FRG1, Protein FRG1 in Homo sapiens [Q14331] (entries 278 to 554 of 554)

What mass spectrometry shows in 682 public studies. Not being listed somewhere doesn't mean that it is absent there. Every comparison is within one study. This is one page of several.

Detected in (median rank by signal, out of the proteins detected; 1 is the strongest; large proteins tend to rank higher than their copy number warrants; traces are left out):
- pluripotent stem cell-derived neurons | rank 2500 of 4100 (1 study)
- spleen | rank 2200 of 3200 (1 study)
- blood neutrophils | rank 2500 of 4100 (5 studies, 2100 to 3100)
- AC16 cells | rank 3200 of 6500 (2 studies, 2700 to 3600)
- A549 cells (Homo sapiens with Influenza A virus) | rank 3600 of 8600 (3 studies, 3300 to 4800)
- SaOS-2 cells | rank 3300 of 7000 (1 study)
- activated CD4+ T cells | rank 2300 of 3400 (1 study)
- HaCaT cells (Homo sapiens with Human alphaherpesvirus 1) | rank 3000 of 5800 (1 study)
- HUVEC-CS cells | rank 3000 of 5900 (1 study)
- CD4+ CAR-T cells | rank 2800 of 5100 (1 study)
- gastric cancer cell lines | rank 3400 of 7500 (1 study)
- EBC-1 cells | rank 3300 of 7100 (1 study)
- PEO1 cells | rank 3200 of 6300 (1 study)
- kidney | rank 3200 of 6400 (1 study)
- CD34+ bone marrow cells | rank 2600 of 4100 (1 study)
- iPSC-derived microglia | rank 3300 of 6700 (2 studies, 2600 to 4000)
- iPSC-derived cardiomyocytes | rank 3800 of 8800 (2 studies, 3400 to 4200)
- HCCLM3 cells | rank 3100 of 5800 (1 study)
- osteoblasts | rank 3400 of 7100 (1 study)
- SNU-423 cells | rank 3300 of 6600 (1 study)
- pleura | rank 3000 of 5500 (1 study)
- fibroblasts (Homo sapiens with Human betaherpesvirus 5) | rank 3400 of 6900 (1 study)
- WM239A cells | rank 3500 of 7200 (1 study)
- cultured cancer cells | rank 3800 of 8300 (1 study)
- A-498 cells | rank 3500 of 7400 (1 study)
- aortic endothelial cells | rank 3800 of 8600 (1 study)
- IGROV1 cells | rank 3000 of 5200 (1 study)
- induced neurons | rank 3600 of 7600 (3 studies, 2300 to 5000)
- endothelial colony forming cells | rank 3800 of 8300 (1 study)
- MCF10A cells | rank 3500 of 7300 (4 studies, 2700 to 3900)
- GSC456 glioblastoma stem cells | rank 3500 of 7000 (1 study)
- PC-3 cells | rank 3600 of 7500 (4 studies, 3200 to 4300)
- peripheral blood mononuclear cells | rank 3300 of 6100 (4 studies, 2800 to 3300)
- bone marrow mesenchymal stem cells | rank 3500 of 7100 (1 study)
- cholangiocytes | rank 3600 of 7500 (1 study)
- THP-1 macrophages (Homo sapiens with Vaccinia virus) | rank 3500 of 7200 (1 study)
- keratinocytes | rank 2800 of 4600 (2 studies, 2400 to 3300)
- A549 cells (Homo sapiens with Influenza B virus) | rank 3100 of 5300 (1 study)
- peripheral blood leukocytes | rank 2700 of 4100 (1 study)
- IMR-90 cells | rank 3600 of 7500 (1 study)
- patient-derived glioblastoma cells | rank 2700 of 4100 (1 study)
- colorectal cancer organoids | rank 3400 of 6300 (2 studies, 2900 to 3800)
- A549-hACE2 cells | rank 3500 of 6700 (1 study)
- NIH:OVCAR-3 cells | rank 3000 of 4900 (1 study)
- H4 cells | rank 3000 of 5100 (1 study)
- A549 cells | rank 3500 of 6700 (18 studies, middle half 3000 to 3700)
- A549-hACE2 cells (Homo sapiens with Severe acute respiratory syndrome coronavirus 2) | rank 3500 of 6700 (1 study)
- KYSE-270 cells | rank 3900 of 8300 (1 study)
- LNCaP cells | rank 3400 of 6400 (4 studies, 2600 to 4300)
- DKFZ-BT40 cells | rank 3200 of 5600 (1 study)
- lung | rank 4300 of 9800 (2 studies, 3600 to 4900)
- Huh7 cells | rank 3700 of 7500 (8 studies, middle half 3200 to 4200)
- SW1463 cells | rank 4000 of 8600 (1 study)
- Caco-2 cells | rank 3300 of 5900 (2 studies, 3100 to 3500)
- SKOV3-IP1 cells | rank 3400 of 6300 (1 study)
- OVSAHO cells | rank 3000 of 5000 (1 study)
- HFFF-TERT fibroblasts (Homo sapiens with Vaccinia virus) | rank 3600 of 6900 (2 studies, 3200 to 4000)
- metastatic pancreatic ductal adenocarcinoma tumor | rank 3600 of 7000 (1 study)
- HFFF-TERT fibroblasts | rank 3600 of 6900 (2 studies, 3300 to 3900)
- HFFF-TERT fibroblasts (Homo sapiens with Human betaherpesvirus 5) | rank 3800 of 7800 (1 study)
- DKFZ-BT66 cells | rank 3300 of 5700 (1 study)
- cancer-associated fibroblasts | rank 3600 of 6700 (2 studies, 3200 to 4000)
- tumor pericytes | rank 3300 of 5600 (1 study)
- BT-20 cells | rank 4000 of 8100 (1 study)
- skin tumor | rank 3600 of 6500 (1 study)
- colorectal tumor | rank 4000 of 8000 (2 studies, 3600 to 4300)
- VCaP cells | rank 3700 of 7100 (1 study)
- SU.86.86 cells | rank 4000 of 7900 (1 study)
- GAMG cells | rank 3800 of 7000 (2 studies, 3100 to 4400)
- N/TERT keratinocytes | rank 3100 of 4700 (1 study)
- GP2d cells | rank 3600 of 6200 (1 study)
- lung endothelial cells | rank 4200 of 8500 (1 study)
- kidney endothelial cells | rank 4200 of 8500 (1 study)
- Calu-3 cells (Homo sapiens with Severe acute respiratory syndrome coronavirus 2) | rank 4000 of 7400 (3 studies, 3800 to 4800)
- tumor | rank 3600 of 6200 (1 study)
- Caco-2 cells (Homo sapiens with Severe acute respiratory syndrome coronavirus 2) | rank 3300 of 5100 (4 studies, 3100 to 3500)
- jejunal enterocytes | rank 3600 of 6200 (1 study)
- NCI-H2030 cells | rank 3700 of 6200 (1 study)
- iPSC-derived myoblasts | rank 3500 of 5700 (1 study)
- midbrain organoids | rank 3700 of 6300 (1 study)
- HLE-B3 cells | rank 3200 of 4600 (1 study)
- A549-ACE2 cells | rank 3400 of 5100 (1 study)
- skin | rank 3400 of 5300 (2 studies, 3100 to 3700)
- liver metastasis | rank 4000 of 7000 (1 study)
- placenta barrier model | rank 4000 of 7000 (1 study)
- low-grade serous ovarian carcinoma cell lines | rank 3500 of 5500 (1 study)
- A549-ACE2 cells (Homo sapiens with Severe acute respiratory syndrome coronavirus 2) | rank 3400 of 5000 (2 studies, 3200 to 3500)
- OVCAR-8 cells | rank 3800 of 6300 (2 studies, 3400 to 4200)
- liver | rank 4000 of 7000 (2 studies, 3900 to 4200)
- brain | rank 3900 of 6300 (1 study)
- Calu-3 cells | rank 4200 of 7400 (2 studies, 3600 to 4800)
- retinal pigment epithelium | rank 4100 of 7100 (1 study)
- NCI-H1568 cells | rank 4100 of 7200 (1 study)
- cultured breast cell line | rank 4100 of 6900 (1 study)
- cardiac endothelial cells | rank 4500 of 8400 (1 study)
- exocrine pancreas | rank 3700 of 5800 (2 studies, 2800 to 4600)
- mesangial cells | rank 4100 of 6800 (1 study)
- iPSC-derived astrocytes | rank 4100 of 6900 (2 studies, 3900 to 4400)
- liver endothelial cells | rank 4600 of 8400 (1 study)
- breast | rank 4000 of 6600 (2 studies, 3200 to 4900)
- brain microvascular endothelial cells | rank 3600 of 5300 (3 studies, 3300 to 4400)
- K029A cells | rank 4100 of 6600 (1 study)
- HEK293T cells (Homo sapiens with Severe acute respiratory syndrome coronavirus 2) | rank 3700 of 5200 (1 study)
- DU145 cells | rank 4000 of 6000 (1 study)
- dermal fibroblasts | rank 4400 of 7500 (2 studies, 3300 to 5500)
- KM12C cells | rank 4200 of 6800 (1 study)
- HFFF2 cells (Homo sapiens with Human betaherpesvirus 5) | rank 4300 of 6800 (1 study)
- SW1990 cells | rank 4300 of 7000 (1 study)
- blood outgrowth endothelial cells | rank 4700 of 8300 (1 study)
- skin organoid epidermis | rank 4400 of 7100 (1 study)
- microglia | rank 4500 of 7200 (1 study)
- induced hepatocytes | rank 4000 of 5900 (1 study)
- colon organoids | rank 4500 of 7500 (1 study)
- COR-L24 cells | rank 4900 of 8500 (1 study)
- liver sinusoidal endothelial cells | rank 4400 of 6800 (1 study)
- pericytes (Homo sapiens with Human immunodeficiency virus 1 with Severe acute respiratory syndrome coronavirus 2) | rank 4300 of 6500 (1 study)
- MCF7 and T47D cells | rank 4600 of 7400 (1 study)
- Huh7 cells (Homo sapiens with MERS coronavirus) | rank 4500 of 6900 (1 study)
- pericytes | rank 4300 of 6500 (1 study)
- articular chondrocytes | rank 4600 of 7200 (1 study)
- ovarian tumor | rank 4900 of 8100 (2 studies)
- lentoid bodies | rank 5000 of 8700 (1 study)
- organotypic epidermis | rank 4400 of 6700 (1 study)
- pericytes (Homo sapiens with Severe acute respiratory syndrome coronavirus 2) | rank 4400 of 6500 (1 study)
- pancreas | rank 4400 of 6400 (1 study)
- fibroblasts (Homo sapiens with human cytomegalovirus) | rank 4500 of 6600 (1 study)
- iPSC-derived astrocytes (Homo sapiens with JC polyomavirus) | rank 4900 of 7600 (1 study)
- TT cells | rank 5100 of 8100 (1 study)
- LNCaP AI cells | rank 4600 of 6700 (1 study)
- prostate cancer organoids | rank 4800 of 7100 (1 study)
- HFFF2 cells | rank 4700 of 6700 (1 study)
- mammary xenograft tumor (Homo sapiens with Mus musculus) | rank 5200 of 8100 (1 study)
- head and neck squamous cell carcinoma tumor | rank 6000 of 9200 (1 study)

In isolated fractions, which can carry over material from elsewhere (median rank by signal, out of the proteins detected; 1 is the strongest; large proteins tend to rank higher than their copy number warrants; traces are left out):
- K562 cells, lysosomes | rank 470 of 3700 (1 study)
- HEK293F cells, sucrose cushion pellet | rank 400 of 2000 (1 study)
- REH cells, nucleus | rank 380 of 1400 (1 study)
- HEK293F cells, nucleus | rank 820 of 5100 (1 study)
- HEK293 cells, chromatin | rank 910 of 4500 (1 study)
- K562 cells, lysosomal insoluble fraction | rank 990 of 3600 (1 study)
- BEAS-2B cells, nucleus | rank 1000 of 3600 (1 study)
- BLaER1 cells, chromatin | rank 1200 of 4800 (1 study)
- fibroblasts, nucleus | rank 1600 of 6600 (1 study)
- fibroblasts, nucleus (Homo sapiens with Murine respirovirus) | rank 1600 of 6600 (1 study)

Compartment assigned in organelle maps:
- nucleus | U2OS cells, NCI-H1568 cells, NCI-H1975 cells, NCI-H2009 cells, NCI-H727 cells, THP-1 cells

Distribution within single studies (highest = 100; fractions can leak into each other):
- SUM149PT cells 100, HCC1143 cells 58, MDA-MB-157 cells 58, T47D cells 54, down to MCF7 cells 44
- HCC2157 cells 100, HCC1937 cells 81, MDA-MB-453 cells 72, MDA-MB-231 cells 65, down to HCC1599 cells 20
- Kupffer cells 100, liver sinusoidal endothelial cells 21, hepatocytes 20, hepatic stellate cells 9
- embryoid bodies 100, induced pluripotent stem cells 71, foreskin fibroblasts 49
- HEL92.1.7 cells 100, PLB-985 cells 80, UT-7 cells 80, EOL-1 cells 73, down to KG-1 cells 33
- SU.86.86 cells 100, KYSE-270 cells 95, COR-L24 cells 60, TT cells 45
- Jurkat cells 100, SK-N-AS cells 45, CAL-33 cells 39, HEK293T cells 36
- HLE cells 100, HLF cells 96, HuH-1 cells 62, PH5CH hepatocytes 57, down to SNU-182 cells 16
- Jurkat cells 100, SK-MEL-147 cells 80, LPS141 cells 70, SK-MEL-2 cells 67, down to MCF7 cells 26
- AsPC-1 cells 100, MIA PaCa-2 cells 100, SW1990 cells 42, Panc 10.05 cells 29, down to HPAC cells 24
- HLE cells 100, HLF cells 95, HuH-1 cells 62, PH5CH-LTm cells 57, down to SNU-182 cells 16
- A2780 cells 100, ES-2 cells 69, JHOC-5 cells 65, SK-OV-3 cells 61, down to KURAMOCHI cells 31
- fractions of neural stem cells: nucleus 100, whole 44, cytosol 42
- NOMO-1 cells 100, K562 cells 72, MOLM-16 cells 45

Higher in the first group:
- ITM2B knockdown vs control, in migrasomes purified from human 786-O renal carcinoma cells: 2× (n=3)
- NS1 G184R vs NS1 G184 virus (F103/M106 background), in human A549 cells: 1.9× (n=6)
- 3D culture vs 2D culture, in human C3A hepatocellular carcinoma cells: 1.7× (n=3)
- day 25 vs day 0 of differentiation, in human cerebral organoids derived from stem cells: 1.6× (n=4)
- embryoid bodies vs iPSCs, in embryoid bodies differentiated from human hi12 iPSCs vs human hi12 induced pluripotent stem cells: 1.4× (n=3)
- heat shock vs control, in crude chromatin fraction of human HEK293 cells: 2.5× (n=3)
- heat shock followed by recovery vs control, in crude chromatin fraction of human HEK293 cells: 2.5× (n=3)
- hypoxia (1% O2, 1 week) vs normoxia (21% O2), in human HEK293 wild-type cells: 1.8× (n=3)
- iPSC 201B7 vs parental dermal fibroblasts, in human induced pluripotent stem cells 201B7 vs human dermal fibroblasts HDF1388 in culture: 2.9× (n=3)
- day 3 of neuronal differentiation vs undifferentiated iPSCs, in human KOLF2.1J iPSCs differentiated into neurons in culture: 2× (n=5)
- day 7 of neuronal differentiation vs undifferentiated iPSCs, in human KOLF2.1J iPSCs differentiated into neurons in culture: 1.5× (n=5)
- day 4 of differentiation vs day 0 iPSCs, in human Ff-I01 iPSCs differentiated into hepatocyte-like cells in 2D culture: 1.6× (n=2)
- day 7 of differentiation vs day 0 iPSCs, in human Ff-I01 iPSCs differentiated into hepatocyte-like cells in 2D culture: 1.9× (n=3)
- day 9 of differentiation vs day 0 iPSCs, in human Ff-I01 iPSCs differentiated into hepatocyte-like cells in 2D culture: 1.5× (n=3)
- chronic BRAF-inhibitor resistant vs parental, both DMSO-treated, in human K029A melanoma cells: 1.9× (n=3)
- large cell neuroendocrine carcinoma vs adenocarcinoma, in early-stage non-small cell lung cancer tumours: 1.5× (n=10)
- doxycycline-induced expanded PABPN1 (Ala16) vs vehicle, in cytosolic fraction of human MB135 myoblasts with inducible PABPN1 Ala16: 1.6× (n=3)
- day 10 vs day 1 of differentiation, without IGF1, in primary human myotubes differentiated in culture from skeletal muscle myoblasts in serum-free medium: 6.8× (n=4)
- day 10 vs day 1 of differentiation, with IGF1, in primary human myotubes differentiated in culture from skeletal muscle myoblasts in serum-free medium: 8.3× (n=4)
- 12 h after enzymatic dissociation vs undissociated monolayer, in human induced pluripotent stem cell-derived retinal pigment epithelium monolayers: 1.3× (n=3)
- 48 h after enzymatic dissociation vs undissociated monolayer, in human induced pluripotent stem cell-derived retinal pigment epithelium monolayers: 1.3× (n=3)
- 1 mM glyoxal (48 h) vs untreated, in primary human umbilical vein endothelial cells (HUVEC) cultured in vitro: 1.6× (n=4)

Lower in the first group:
- 6 Gy irradiation (48 h) vs untreated, in PBRM1 knockout cells, in human 1BR3-hTERT immortalized fibroblasts: 1.8× (n=2)
- 22Rv1 prostate cancer cells vs benign RWPE-1 cells, both in MEM, in human 22Rv1 prostate cancer cells vs human RWPE-1 benign prostate epithelial cells: 2.1× (n=3)
- bleomycin (60 ug/mL, 72 h) vs DMSO control, in human A549 lung adenocarcinoma cells: 1.9× (n=5)
- EBV infection (14 days) vs uninfected, in primary B cells isolated from human peripheral blood and cultured: 1.5× (n=3)
- EBV infection (28 days) vs uninfected, in primary B cells isolated from human peripheral blood and cultured: 1.4× (n=3)
- 100 µM paraquat (24 h) vs untreated, in primary human brain microvascular endothelial cells expanded in culture: 1.7× (n=3)
- cortical organoids (BrainPhys medium) vs undifferentiated iPSCs, in 10-week cortical organoids differentiated from human induced pluripotent stem cells vs human induced pluripotent stem cells (UCLiOO017-A-1 line): 2.2× (n=3)
- YRDC knockdown vs control knockdown, both in high threonine medium, in human GSC456 glioblastoma stem cells: 1.3× (n=4)
- miR-940 overexpression vs control pre-miR transfection, in human HT-1080 fibrosarcoma cells: 2.3× (n=4)
- day 7 vs day 0 of differentiation, in human imBMEP-A immortalized bone marrow erythroid progenitor cells: 2.1× (n=8)
- replicative senescent vs proliferative, in NP-40-insoluble fraction of human IMR90 lung fibroblasts: 1.9× (n=4)
- replicative senescent vs proliferative, both ATP-supplemented, in NP-40-insoluble fraction of human IMR90 lung fibroblasts: 1.7× (n=4)
- replicative senescent vs proliferative, in NP-40-soluble fraction of human IMR90 lung fibroblasts: 1.8× (n=4)
- replicative senescent vs proliferative, both ATP-supplemented, in NP-40-soluble fraction of human IMR90 lung fibroblasts: 1.5× (n=4)
- replicative senescent vs proliferative, in total lysate of human IMR90 lung fibroblasts: 1.6× (n=4)
- Inflachromene (5 days) vs untreated, in proliferative early-passage human IMR90 lung fibroblasts: 2.1× (n=3)
- serum starvation (0.01% FBS, 1 day) vs complete medium, in proliferative early-passage human IMR90 lung fibroblasts: 1.9× (n=3)
- replicative senescence vs proliferative cells, in human IMR90 lung fibroblasts: 1.7× (n=4)
- induced hepatocytes vs iPSCs, both control, in induced hepatocytes differentiated from human iPSCs in culture vs human induced pluripotent stem cells: 1.6× (n=5)
- day 1 vs day 0 of neuronal differentiation, in H9 human embryonic stem cells differentiating into induced neurons by NGN2 induction: 1.8× (n=2)
- day 2 vs day 0 of neuronal differentiation, in H9 human embryonic stem cells differentiating into induced neurons by NGN2 induction: 1.9× (n=2)
- day 8 vs day 0 of neuronal differentiation, in H9 human embryonic stem cells differentiating into induced neurons by NGN2 induction: 2× (n=2)
- day 10 vs day 0 of neuronal differentiation, in H9 human embryonic stem cells differentiating into induced neurons by NGN2 induction: 2.3× (n=2)
- day 12 vs day 0 of neuronal differentiation, in H9 human embryonic stem cells differentiating into induced neurons by NGN2 induction: 1.6× (n=2)
- day 60 vs day 5 of maturation, cTnC D65A mutant, in human iPSC-derived cardiomyocytes: 10× (n=3)
- iPSC-derived endothelial cells (day 21) vs undifferentiated iPSCs, in human iPSC-derived endothelial cells vs human induced pluripotent stem cells: 2.2× (n=3)
- day 21 of neuronal differentiation vs undifferentiated iPSCs, in human KOLF2.1J iPSCs differentiated into neurons in culture: 1.8× (n=5)
- day 17 of differentiation vs day 0 iPSCs, in human Ff-I01 iPSCs differentiated into hepatocyte-like cells in 2D culture: 1.7× (n=2)
- day 21 of differentiation vs day 0 iPSCs, in human Ff-I01 iPSCs differentiated into hepatocyte-like cells in 2D culture: 2× (n=3)
- PMA vs untreated, in SNORD127-inactivated cells, in human K562 cells with SNORD127 gene inactivated: 2× (n=3)
- PMA vs untreated, in SNORD91A-inactivated cells, in human K562 cells with SNORD91A gene inactivated: 1.6× (n=4)
- HSP90beta knockout vs empty vector, in human K562 cells: 2.2× (n=5)
- ATP6V1E1 knockdown vs non-targeting control, in lysosomes isolated by Lyso-IP from human K562 CRISPRi cells (total lysosomal extract): 1.5× (n=3)
- differentiation day 1 (24 h) vs proliferating myoblasts (day -1), in immortalized human KM155C25 skeletal muscle satellite cells: 1.3× (n=3)
- differentiation day 2 (48 h) vs proliferating myoblasts (day -1), in immortalized human KM155C25 skeletal muscle satellite cells: 1.4× (n=3)
- differentiation day 3 (72 h) vs proliferating myoblasts (day -1), in immortalized human KM155C25 skeletal muscle satellite cells: 1.6× (n=3)
- differentiation day 4 (96 h) vs proliferating myoblasts (day -1), in immortalized human KM155C25 skeletal muscle satellite cells: 1.6× (n=3)
- LNCaP prostate cancer cells vs benign RWPE-1 cells, both in MEM, in human LNCaP prostate cancer cells vs human RWPE-1 benign prostate epithelial cells: 2.1× (n=3)
- day 15 of differentiation vs day 0, wild type, in human LUHMES cells differentiated towards neurons in culture: 1.6× (n=3)
- TGF-β1 (10 days) vs untreated, in human MCF10A cells: 1.3× (n=2)
- long-term estrogen-deprived (LTED) vs parental, both serum-starved and unstimulated, in human MCF7 breast cancer cells: 4× (n=3)
- long-term estrogen-deprived (LTED) cells in their own estrogen-free medium vs parental cells in normal medium, in human MCF7 breast cancer cells: 4.2× (n=3)
- long-term estrogen deprivation vs parental regular medium, in human MCF7 breast cancer cells: 4.4× (n=3)
- palbociclib (7 days) vs DMSO, in serum-containing medium, in human MDA-MB-231 breast cancer cells: 3× (n=2)
- palbociclib (7 days) vs DMSO, serum-free medium for the last 24 h, in human MDA-MB-231 breast cancer cells: 2.6× (n=3)
- radioresistant vs parental (radiosensitive), in human MDA-MB-231 triple-negative breast cancer cells: 2.1× (n=3)
- day 2 vs day 0 of adipogenic induction, no inhibitor, in human mesenchymal stem cells during induced adipogenic differentiation: 2.2× (n=3)
- RMC-7977 (168 h) vs DMSO, in human PANC-1 pancreatic cancer cells: 1.6× (n=3)
- day 59 duct-like organoids vs day 13 pancreatic progenitors, in pancreatic cells differentiated in vitro from human embryonic stem cell line HUES8: 1.4× (n=3)
- 500 nM brequinar (7 days) vs DMSO, in human PaTu-8902 pancreatic cancer cells: 1.4× (n=3)
- PC3 prostate cancer cells vs benign RWPE-1 cells, both in MEM, in human PC3 prostate cancer cells vs human RWPE-1 benign prostate epithelial cells: 3.8× (n=3)
- day 3 vs day 0 of neuronal induction, 2D culture, in human ReNcell neural stem cells differentiated into neurons: 1.5× (n=2)
- day 8 vs day 0 of neuronal induction, 2D culture, in human ReNcell neural stem cells differentiated into neurons: 2.3× (n=2)
- day 18 vs day 0 of neuronal induction, 2D culture, in human ReNcell neural stem cells differentiated into neurons: 2.3× (n=2)
- day 18 vs day 0 of neuronal induction, 3D culture, in human ReNcell neural stem cells differentiated into neurons: 1.3× (n=2)
- palbociclib 6 days vs 2 days, in human RPE1 cells arrested in G1 with palbociclib: 1.5× (n=3)
- palbociclib alone (enlarged) vs palbociclib plus Torin1 for 6 days, in human RPE1 cells arrested in G1 with palbociclib: 1.4× (n=3)
- enlarged cells vs contact-inhibited cells, both in palbociclib for 6 days, in human RPE1 cells arrested in G1 with palbociclib: 1.4× (n=3)
- differentiated vs undifferentiated, wild type, in human SH-SY5Y neuroblastoma cells: 1.6× (n=3)
- differentiation for 10 days vs undifferentiated, wild type, in human SH-SY5Y neuroblastoma cells: 1.8× (n=3)
- MZ1-resistant vs parental, in human SUM159 breast cancer cells: 1.5× (n=4)
- PMA-differentiated M0 macrophages vs undifferentiated THP-1 monocytes, in PMA-differentiated human THP-1 macrophages vs human THP-1 cells: 2.3× (n=3)
- TA shRNA knockdown vs wild type (10 days), in human WaGa Merkel cell carcinoma cells: 1.6× (n=3)
- aging vs control, in human WI-38 fibroblast cells: 2.9×

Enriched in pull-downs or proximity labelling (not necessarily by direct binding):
- FLAG-PLIN5(Δ461-463) pull-down vs FLAG-β-Gal pull-down, in anti-FLAG pull-downs from human AC16 cardiomyocytes: quantified only in PLIN5 Δ461-463 IP (n=3)
- TCL1A antibody pull-down vs IgG isotype control, in immunoprecipitates from human chronic lymphocytic leukemia cells vs immunoprecipitates from human B-cell lysates: 34× (n=3)
- RHBDL4 Dap trap vs catalytically dead Ala RHBDL4, in RHBDL4 substrate-trap pull-downs from human cells: 3× (n=3)
- BirA-ADAR1 p110 vs BirA-GFP, both poly(I:C) treated, in BioID proximity-labeling pull-downs from human Flp-In T-REx 293 cells: quantified only in p110 poly(I:C) (n=3)
- ZCCHC4-GFP pull-down vs GFP alone, in anti-GFP pull-downs from human HEK293 cells expressing ZCCHC4-GFP vs anti-GFP pull-downs from human HEK293 cells expressing GFP: quantified only in ZCCHC4-GFP (n=6)
- wild-type HA-N-MYC pull-down vs control pull-down, in anti-HA pull-downs from human HEK293 cells: 2.7× (n=2)
- full-length RNPS1-TurboID vs NLS-TurboID control, in streptavidin pull-downs of biotinylated proteins from human HEK293 Flp-In T-REx cells expressing FLAG-TurboID constructs: quantified only in RNPS1 full-length (n=4)
- full-length RNPS1-UltraID vs NLS-UltraID control, in streptavidin pull-downs of biotinylated proteins from human HEK293 Flp-In T-REx cells expressing Myc-UltraID constructs: quantified only in RNPS1 full-length (n=4)
- EHMT2-BirA*Flag pull-down vs BirA*Flag alone, in streptavidin pull-downs from human HEK293 cells: 5× (n=3)
- AMP-Rlig1 pull-down vs bead control, unstressed cells, in pull-downs with recombinant AMP-Rlig1 from lysates of human HEK293 Rlig1-knockout cells vs pull-downs with beads alone from lysates of human HEK293 Rlig1-knockout cells: 11× (n=3)
- K57A-Rlig1 pull-down vs bead control, unstressed cells, in pull-downs with recombinant K57A-Rlig1 from lysates of human HEK293 Rlig1-knockout cells vs pull-downs with beads alone from lysates of human HEK293 Rlig1-knockout cells: 5.4× (n=3)
- AMP-Rlig1 pull-down vs bead control, menadione-treated cells, in pull-downs with recombinant AMP-Rlig1 from lysates of human HEK293 Rlig1-knockout cells vs pull-downs with beads alone from lysates of human HEK293 Rlig1-knockout cells: 7.6× (n=3)
- organic solvent extraction followed by Ti4+-IMAC capture vs total cell lysate, in human 293T cells: 34× (n=3)
- organic solvent extraction of cross-linked nucleic acid-protein complexes vs total cell lysate, in human 293T cells: 15× (n=3)
- poly(I:C) vs poly(C), in nucleic acid affinity pull-downs from lysates of human THP-1 cells: 11× (n=4)

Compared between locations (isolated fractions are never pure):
- late vs early endosomes, infected without amphotericin B, in Homo sapiens A549 cells: 2.1× lower (n=3)
- blood outgrowth endothelial cells vs umbilical vein endothelial cells, both untreated, in Homo sapiens: 2.1× lower (n=3)
- nucleus vs cytosol, resting cells, in Homo sapiens CD4+ T cells: 3.3× higher (n=3)
- fibroblasts vs iPSCs, in Homo sapiens: 1.4× lower (n=3)
- nuclear vs cytoplasmic fraction, mock-infected, in Homo sapiens foreskin fibroblasts: 1.9× higher (n=3)
- immortalized HCMEC/D3 cells vs primary HBMVEC, in Homo sapiens: 1.7× higher (n=3)
- nuclear fraction vs cytoplasmic fraction, in Homo sapiens HEK293F cells: 3.2× higher (n=4)
- HLE cells vs PH5CH hepatocytes, in Homo sapiens: 1.8× higher (n=3)
- HT-29 cells vs iPSCs, in Homo sapiens: 1.4× higher (n=3)
- HUVECs vs iPSCs, in Homo sapiens: 2.3× lower (n=3)
- hiPS cells vs HEK293 cells, both carrying inducible KRAB-dCas9, in Homo sapiens: 2× lower (n=3)
- neurites vs somata, wild-type ZNF804A, in Homo sapiens iPSC-derived cortical neurons: 1.7× lower (n=5)
- CD44-negative GLAST-negative oligodendrocyte-like cells vs CD44-positive GLAST-positive astrocyte-like cells, in sorted cells of the IDH1-mutant astrocytoma-derived line LGG275 after growth factor withdrawal: 2.3× higher (n=3)
- nucleus vs whole cell input, in human neural stem cells: 2.2× higher (n=4)
- nucleus vs cytosol, in human neural stem cells: 2.3× higher (n=4)

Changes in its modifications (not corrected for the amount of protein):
- K15 acetylation (Q14331): KANSL2 knockout vs wild type, in human JJN3 multiple myeloma cells: 1.4× lower (n=4)
- K179 acetylation (Q14331): KANSL2 knockout vs wild type, in human JJN3 multiple myeloma cells: 2.2× lower (n=4)
- Y4 phosphorylation (Q14331): 30 min anti-IgM stimulation vs unstimulated, both with DMSO solvent, in human BL-2 Burkitt lymphoma cells: 2.2× higher (n=2)